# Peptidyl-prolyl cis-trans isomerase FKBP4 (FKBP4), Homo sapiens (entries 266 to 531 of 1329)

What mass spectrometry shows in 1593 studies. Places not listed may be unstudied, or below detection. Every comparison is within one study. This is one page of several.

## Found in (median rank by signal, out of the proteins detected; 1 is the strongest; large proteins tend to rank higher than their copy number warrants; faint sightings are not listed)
• PC-3 cells	rank 330 of 5800 (10 studies, middle half 270 to 500)
• HMy2.C1R cells	rank 380 of 7700 (1 study)
• neural progenitor cells	rank 330 of 5700 (5 studies, 220 to 520)
• brainstem organoids	rank 240 of 3000 (1 study)
• trophoblast stem cells	rank 320 of 5200 (2 studies, 270 to 360)
• A549-ACE2 cells (Homo sapiens with Severe acute respiratory syndrome-related coronavirus)	rank 330 of 5700 (1 study)
• DAOY cells	rank 340 of 5900 (2 studies, 220 to 460)
• cerebral organoids	rank 320 of 5400 (9 studies, middle half 260 to 330)
• medulloblastoma tumor	rank 400 of 8300 (1 study)
• RD cells	rank 390 of 7700 (2 studies, 360 to 420)
• BT12 cells	rank 220 of 2400 (1 study)
• iPSC-derived neural stem cells (Homo sapiens with Dengue virus)	rank 170 of 1500 (1 study)
• HSB-2 cells	rank 260 of 3300 (1 study)
• lymphoma cell lines	rank 430 of 9100 (1 study)
• iPSC-derived neural stem cells	rank 170 of 1500 (1 study)
• NCH82 cells	rank 230 of 2600 (1 study)
• hematopoietic stem cells	rank 260 of 3500 (1 study)
• H1944 cells	rank 230 of 2700 (1 study)
• SUP-T1 cells	rank 230 of 2700 (2 studies, 190 to 280)
• A375 cells	rank 340 of 5600 (16 studies, middle half 240 to 440)
• IGROV1 cells	rank 330 of 5200 (1 study)
• SQ20B cells	rank 260 of 3200 (1 study)
• MO3.13 cells	rank 200 of 1800 (4 studies, 9 to 470)
• LM3 cells	rank 330 of 5300 (1 study)
• ECRF24 cells	rank 260 of 3300 (1 study)
• SK-MEL-2 cells	rank 370 of 6600 (1 study)
• MM.1S cells	rank 350 of 5600 (8 studies, middle half 230 to 440)
• colorectal cancer organoids	rank 310 of 4600 (4 studies, 88 to 740)
• iPSC-derived neural cells	rank 420 of 8300 (1 study)
• MOLM-13 cells	rank 320 of 4800 (4 studies, 67 to 390)
• PC-3 and PC-3M cells	rank 240 of 2600 (1 study)
• AsPC-1 cells	rank 300 of 4000 (3 studies, 220 to 380)
• A-498 cells	rank 340 of 5300 (2 studies, 280 to 400)
• MCF10A cells	rank 280 of 3400 (11 studies, middle half 220 to 510)
• MEG-01 cells	rank 400 of 7300 (2 studies, 350 to 460)
• gastric cancer cell lines	rank 410 of 7500 (1 study)
• MUTZ-3 cells	rank 310 of 4200 (1 study)
• pancreatic duct-like organoids	rank 340 of 5200 (2 studies, 230 to 450)
• NCI-H838 cells	rank 270 of 3100 (1 study)
• NCI-H1975 cells	rank 350 of 5500 (2 studies, 330 to 380)
• prostate tumor xenograft	rank 180 of 1500 (1 study)
• BeWo b30 cells	rank 310 of 4000 (1 study)
• A549 cells (Homo sapiens with Human adenovirus C serotype 5)	rank 360 of 5600 (1 study)
• Huh7 xenograft tumor (Homo sapiens with Mus musculus)	rank 320 of 4400 (1 study)
• OE33 cells	rank 330 of 4600 (2 studies, 290 to 360)
• MDA-MB-231 cells	rank 310 of 4100 (40 studies, middle half 230 to 550)
• tumor	rank 380 of 6200 (1 study)
• blastocyst	rank 370 of 5800 (1 study)
• LP-1 cells	rank 440 of 8100 (1 study)
• LM2 cells	rank 420 of 7400 (1 study)
• pancreatic neuroendocrine neoplasm	rank 410 of 7000 (1 study)
• patient-derived glioblastoma cells	rank 320 of 4100 (1 study)
• SiHa cells (Homo sapiens with Human papillomavirus type 16)	rank 310 of 3900 (1 study)
• retinal pigment epithelium	rank 420 of 7100 (1 study)
• dermal microvascular endothelial cells	rank 410 of 6700 (2 studies, 360 to 460)
• CD34+ bone marrow cells	rank 320 of 4100 (1 study)
• enteroids	rank 400 of 6300 (1 study)
• iPSC-derived astrocytes (Homo sapiens with JC polyomavirus)	rank 440 of 7600 (1 study)
• MM6 cells	rank 390 of 5900 (1 study)
• iPSC-derived neurons	rank 420 of 6800 (6 studies, 160 to 1100)
• SKM-1 cells	rank 390 of 6000 (1 study)
• Capan-2 cells	rank 250 of 2400 (3 studies, 180 to 270)
• acute myeloid leukemia cells	rank 340 of 4300 (1 study)
• RPTEC/TERT1 cells	rank 300 of 3300 (2 studies, 240 to 360)
• mobilized peripheral blood CD34+ cells	rank 470 of 8300 (1 study)
• WM239A cells	rank 450 of 7200 (1 study)
• CHLA-266 cells	rank 280 of 2700 (1 study)
• T24 cells	rank 350 of 4400 (4 studies, 200 to 560)
• Huh1 cells	rank 410 of 5900 (2 studies, 400 to 420)
• AML cells	rank 410 of 5800 (4 studies, 82 to 1000)
• CHME3 cells	rank 330 of 3800 (1 study)
• DLD-1 cells	rank 330 of 3800 (9 studies, middle half 220 to 350)
• LX-2 cells	rank 460 of 7300 (2 studies, 420 to 510)
• H1792 cells	rank 290 of 2900 (1 study)
• NB4 cells	rank 380 of 4900 (2 studies, 300 to 460)
• limbal epithelial stem cells	rank 350 of 4100 (1 study)
• SNU-423 cells	rank 440 of 6600 (1 study)
• THP-1 macrophages (Homo sapiens with Vaccinia virus)	rank 460 of 7200 (1 study)
• pancreatic stellate cells	rank 280 of 2600 (2 studies, 240 to 320)
• HPNE cells	rank 380 of 4900 (1 study)
• A431 cells	rank 430 of 6200 (4 studies, 290 to 490)
• SF188 cells	rank 290 of 2800 (1 study)
• HEK293T cells (Homo sapiens with Severe acute respiratory syndrome coronavirus 2)	rank 400 of 5200 (1 study)
• iPSC-derived cortical neurons	rank 410 of 5500 (2 studies, 280 to 530)
• Panc-1 cells	rank 420 of 5600 (8 studies, middle half 300 to 470)
• MKN cells	rank 260 of 2200 (1 study)
• peripheral blood leukocytes	rank 360 of 4100 (1 study)
• NIH:OVCAR-3 cells	rank 390 of 4900 (1 study)
• melanoma	rank 480 of 7300 (3 studies, 360 to 1700)
• gingival crevicular fluid	rank 170 of 880 (1 study)
• HPAF-II cells	rank 290 of 2700 (3 studies, 230 to 300)
• bronchial epithelial cells (Homo sapiens with Severe acute respiratory syndrome coronavirus 2)	rank 420 of 5400 (1 study)
• H1688 cells	rank 260 of 2200 (1 study)
• metastatic pancreatic ductal adenocarcinoma tumor	rank 470 of 7000 (1 study)
• SK-MEL-147 cells	rank 510 of 8000 (1 study)
• SK-N-BE(2)-C cells	rank 390 of 4700 (1 study)
• Ramos cells	rank 380 of 4500 (5 studies, 170 to 700)
• BJ-5ta cells	rank 460 of 6400 (1 study)
• PANC-1 and stellate cell co-culture	rank 270 of 2200 (1 study)
• bronchial epithelial cells (Homo sapiens with Severe acute respiratory syndrome-related coronavirus)	rank 430 of 5400 (1 study)
• neural stem cell spheroids	rank 300 of 2600 (1 study)
• PNT1A cells	rank 430 of 5300 (1 study)
• retina	rank 380 of 4100 (2 studies, 240 to 520)
• iPSC-derived dopaminergic neurons	rank 560 of 8800 (1 study)
• Flp-In T-REx 293 cells	rank 550 of 8300 (1 study)
• neural stem cells	rank 550 of 8400 (2 studies, 230 to 870)
• Calu-3 cells	rank 520 of 7400 (2 studies, 510 to 520)
• SU-DIPGXIII cells	rank 310 of 2600 (1 study)
• pancreatic cancer cells	rank 480 of 6300 (3 studies, 220 to 820)
• A375R cells	rank 460 of 5600 (1 study)
• keratinocytes	rank 390 of 4100 (6 studies, 130 to 680)
• ES-2 cells	rank 420 of 4800 (1 study)
• 786-O cells	rank 250 of 1600 (3 studies, 120 to 850)
• glioma stem cells	rank 510 of 7000 (3 studies, 290 to 710)
• K562 cells	rank 470 of 5900 (24 studies, middle half 280 to 550)
• JJN-3 cells	rank 570 of 8400 (1 study)
• MDA-MB-415 cells	rank 390 of 4000 (1 study)
• iPSC-derived myoblasts	rank 470 of 5700 (1 study)
• Mono-Mac-6 cells	rank 480 of 6000 (1 study)
• endothelial cells	rank 410 of 4300 (1 study)
• HMEC-1 cells	rank 360 of 3300 (1 study)
• SaOS-2 cells	rank 460 of 5400 (2 studies, 150 to 770)
• CD8+ CAR-T cells	rank 500 of 6400 (1 study)
• leukemic stem/progenitor cells	rank 550 of 7800 (1 study)
• femoral artery	rank 380 of 3600 (1 study)
• OVCAR-3 cells	rank 540 of 7300 (3 studies, 410 to 980)
• C1R cells	rank 300 of 2200 (1 study)
• SD-1 cells	rank 480 of 5700 (1 study)
• BT40 cells	rank 430 of 4600 (1 study)
• KYSE-270 cells	rank 580 of 8300 (1 study)
• H1975 cells	rank 350 of 3000 (1 study)
• P12-ICHIKAWA cells	rank 370 of 3300 (1 study)
• Huh7 cells	rank 530 of 6500 (14 studies, middle half 350 to 690)
• C-33 A cells	rank 240 of 1400 (1 study)
• SW48 cells	rank 380 of 3400 (1 study)
• 143B cells	rank 440 of 4500 (1 study)
• iPSC-derived cardiac cells	rank 550 of 6800 (1 study)
• bronchial epithelial cells	rank 400 of 3700 (3 studies, 390 to 410)
• breast tumor	rank 380 of 3200 (9 studies, middle half 220 to 510)
• thymus	rank 370 of 3100 (1 study)
• HEL cells	rank 500 of 5500 (1 study)
• RCC4 cells	rank 540 of 6300 (1 study)
• ovarian carcinoma	rank 460 of 4400 (1 study)
• BPH1 cells	rank 270 of 1600 (1 study)
• embryoid bodies	rank 590 of 7200 (1 study)
• Merkel cell carcinoma xenograft tumor (Homo sapiens with Mus musculus)	rank 720 of 11000 (1 study)
• HaCaT cells	rank 340 of 2300 (10 studies, middle half 290 to 420)
• pluripotent stem cell-derived neurons	rank 450 of 4100 (1 study)
• iPSC-derived midbrain dopaminergic neurons	rank 580 of 6800 (2 studies, 410 to 750)
• H460 cells	rank 490 of 4800 (2 studies, 450 to 530)
• DKFZ-BT66 cells	rank 540 of 5700 (1 study)
• LN-229 cells	rank 320 of 2000 (2 studies, 210 to 420)
• HGEK-16 gingival keratinocytes (Homo sapiens with Aggregatibacter actinomycetemcomitans)	rank 410 of 3300 (1 study)
• H4 cells	rank 510 of 5100 (1 study)
• pericytes (Homo sapiens with Human immunodeficiency virus 1 with Severe acute respiratory syndrome coronavirus 2)	rank 570 of 6500 (1 study)
• KM12 cells	rank 530 of 5500 (2 studies, 180 to 880)
• HepAD38 cells	rank 470 of 4400 (1 study)
• MRC-5 cells (Homo sapiens with Simian adenovirus Y25 with Severe acute respiratory syndrome coronavirus 2)	rank 550 of 5900 (1 study)
• fibroblasts (Homo sapiens with Murine respirovirus)	rank 620 of 7300 (1 study)
• SK-MEL-28 cells	rank 600 of 7000 (2 studies, 410 to 790)
• MCF7-TR cells	rank 260 of 1300 (1 study)
• EA.hy926 cells	rank 650 of 7900 (2 studies, 590 to 720)
• U251 cells	rank 540 of 5400 (3 studies, 300 to 710)
• UMRC-2 cells	rank 360 of 2400 (1 study)
• HFE cells	rank 300 of 1700 (1 study)
• JHOC-5 cells	rank 610 of 6900 (2 studies, 470 to 760)
• hESC-derived organoids	rank 630 of 7200 (1 study)
• Patu-T cells	rank 390 of 2800 (1 study)
• HUVEC	rank 580 of 6000 (7 studies, 270 to 1000)
• cerebral cortex	rank 550 of 5500 (5 studies, 410 to 970)
• premotor cortex	rank 460 of 3700 (1 study)
• frontal lobe	rank 410 of 3000 (1 study)
• T cells	rank 460 of 3700 (7 studies, 200 to 1200)
• prostate cancer organoids	rank 630 of 7100 (1 study)
• intestinal epithelial cell monolayers	rank 560 of 5500 (1 study)
• lentoid bodies	rank 710 of 8700 (1 study)
• granulosa cells	rank 480 of 4000 (4 studies, 310 to 970)
• dorsolateral prefrontal cortex	rank 410 of 2800 (1 study)
• stem cell-derived cardiomyocyte aggregates	rank 480 of 4000 (1 study)
• hTERT RPE-1 cells	rank 650 of 7100 (3 studies, 520 to 740)
• DKFZ-BT40 cells	rank 580 of 5600 (1 study)
• MelJuSo cells	rank 550 of 5000 (2 studies, 340 to 760)
• Caki-2 cells	rank 350 of 2100 (2 studies, 340 to 370)
• BEAS-2B cells	rank 390 of 2500 (3 studies, 280 to 540)
• myoblasts (Homo sapiens with Zika virus)	rank 440 of 3300 (1 study)
• HGEK-16 gingival keratinocytes (Homo sapiens with Aggregatibacter aphrophilus with Aggregatibacter actinomycetemcomitans)	rank 450 of 3300 (1 study)
• cortical neurons	rank 360 of 2200 (1 study)
• SCC61 cells	rank 450 of 3300 (1 study)
• Burkitt lymphoma tumor	rank 540 of 4900 (1 study)
• pleura	rank 580 of 5500 (1 study)
• MRC-5 cells	rank 540 of 4700 (2 studies, 480 to 610)
• epidermis of skin equivalent	rank 480 of 3700 (1 study)
• mesangial cells	rank 660 of 6800 (1 study)
• cerebellum	rank 490 of 3700 (5 studies, 290 to 570)
• 1BR3-hTERT cells	rank 690 of 7400 (1 study)
• HFFF2 cells	rank 660 of 6700 (1 study)
• sensorimotor cortex	rank 460 of 3200 (1 study)
• brain organoids (Homo sapiens with Oropouche virus)	rank 590 of 5200 (1 study)
• hippocampal graft (Homo sapiens with Mus musculus)	rank 710 of 7600 (1 study)
• ARPE-19 cells	rank 660 of 6600 (2 studies, 490 to 830)
• VM-Cub-1 cells	rank 400 of 2400 (1 study)
• CD4+ CAR-T cells	rank 590 of 5100 (1 study)
• HUVEC-CS cells	rank 640 of 5900 (1 study)
• OMM2.5 cells	rank 480 of 3400 (1 study)
• SCaBER cells	rank 610 of 5400 (1 study)
• esophagus	rank 490 of 3400 (5 studies, 220 to 1300)
• colon organoids	rank 490 of 3300 (3 studies, 310 to 780)
• mesenchymal stem cells	rank 670 of 6300 (3 studies, 550 to 680)
• HK-2 cells	rank 580 of 4600 (2 studies, 160 to 990)
• HepG2 cells	rank 650 of 5800 (21 studies, middle half 420 to 880)
• pericytes	rank 690 of 6500 (1 study)
• iPSC-derived podocytes	rank 500 of 3400 (1 study)
• trophectoderm stem cells	rank 470 of 3000 (1 study)
• HT-1080 cells	rank 610 of 5000 (5 studies, 250 to 940)
• HGEK-16 gingival keratinocytes (Homo sapiens with Aggregatibacter aphrophilus)	rank 500 of 3300 (1 study)
• differentiated SH-SY5Y cells	rank 310 of 1300 (1 study)
• HFFF-TERT fibroblasts (Homo sapiens with human cytomegalovirus)	rank 660 of 5800 (1 study)
• bone marrow leukemic blasts	rank 400 of 2200 (1 study)
• AGS cells	rank 630 of 5300 (3 studies, 540 to 760)
• liver sinusoidal endothelial cells	rank 720 of 6800 (1 study)
• neuroepithelial stem cells	rank 500 of 3200 (1 study)
• 3D intestinal model	rank 290 of 1100 (1 study)
• pericytes (Homo sapiens with Severe acute respiratory syndrome coronavirus 2)	rank 710 of 6500 (1 study)
• TT cells	rank 790 of 8100 (1 study)
• bronchoalveolar lavage fluid (Homo sapiens with Severe acute respiratory syndrome coronavirus 2)	rank 240 of 720 (1 study)
• breast	rank 450 of 2600 (5 studies, 270 to 1700)
• middle temporal gyrus	rank 500 of 3200 (1 study)
• microglia	rank 760 of 7200 (1 study)
• RMG-1 cells	rank 450 of 2500 (1 study)
• SW1463 cells	rank 830 of 8600 (1 study)
• pancreatic ductal adenocarcinoma cells	rank 340 of 1400 (1 study)
• brain microvascular endothelial cells	rank 630 of 4900 (5 studies, 410 to 1400)
• NCI-H660 cells	rank 880 of 9500 (1 study)
• SK-MEL-239 cells	rank 630 of 4700 (1 study)
• OVSAHO cells	rank 650 of 5000 (1 study)
• induced neurons	rank 710 of 5900 (5 studies, 200 to 1300)
• EBC-1 cells	rank 660 of 5000 (2 studies, 590 to 740)
• CFPAC-1 cells	rank 440 of 2200 (2 studies, 360 to 520)
• semen	rank 400 of 1800 (1 study)
• endometrium	rank 600 of 4000 (1 study)
• Hs 766T cells	rank 470 of 2400 (2 studies, 400 to 530)
• dermal lymphatic endothelial cells	rank 650 of 4600 (1 study)
• HGEK-16 gingival keratinocytes	rank 530 of 3100 (1 study)
• astrocytes	rank 610 of 4000 (3 studies, 310 to 1500)
• activated CD4+ T cells	rank 570 of 3400 (1 study)
• cerebellar cortex	rank 380 of 1500 (1 study)
• ABC-1 cells	rank 560 of 3300 (1 study)
• peripheral blood mononuclear cells	rank 750 of 5900 (5 studies, 520 to 2600)
• induced hepatocytes	rank 750 of 5900 (1 study)
• kidney cortex	rank 670 of 4600 (2 studies, 530 to 810)
• bone marrow stromal stem cells	rank 600 of 3700 (1 study)
• HCA2 fibroblasts	rank 440 of 2000 (1 study)
• CD4+CCR6+ T cells	rank 700 of 5000 (1 study)
• BJ fibroblasts	rank 490 of 2500 (1 study)
• bone marrow plasma cells	rank 690 of 4900 (2 studies, 410 to 970)
• colon goblet cells	rank 810 of 6800 (1 study)
• SKOV3-IP1 cells	rank 790 of 6300 (1 study)
• brain endothelial cells	rank 920 of 8500 (1 study)
• OMM2.3 cells	rank 570 of 3300 (1 study)
• NCI-H292 cells	rank 450 of 2000 (1 study)
• colorectal tumor	rank 630 of 4000 (5 studies, 410 to 970)
• umbilical vein endothelial cells	rank 640 of 4100 (6 studies, 110 to 1300)
• dental pulp stem cells	rank 660 of 4400 (1 study)
• skin organoid epidermis	rank 850 of 7100 (1 study)
• kidney organoids	rank 630 of 3800 (2 studies, 430 to 830)
• HCT-15 cells	rank 780 of 5900 (2 studies, 260 to 1300)